# SAA4 – Serum amyloid A-4 protein, Bos taurus

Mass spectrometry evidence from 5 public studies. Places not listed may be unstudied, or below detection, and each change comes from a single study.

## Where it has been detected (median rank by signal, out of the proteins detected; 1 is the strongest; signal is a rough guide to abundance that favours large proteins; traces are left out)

• blood plasma	no. 110 of 220 (2 studies, 94 to 130)
• submandibular gland	no. 2100 of 3100 (1 study)

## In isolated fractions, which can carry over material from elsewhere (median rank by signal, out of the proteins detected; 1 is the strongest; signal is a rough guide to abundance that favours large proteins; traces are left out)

• blood serum, filter-retained particles	no. 110 of 1100 (1 study)

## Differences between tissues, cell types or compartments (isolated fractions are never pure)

• endometrium vs oviduct [Bos taurus decellularized extracellular matrix]: 2.2x lower (n=10)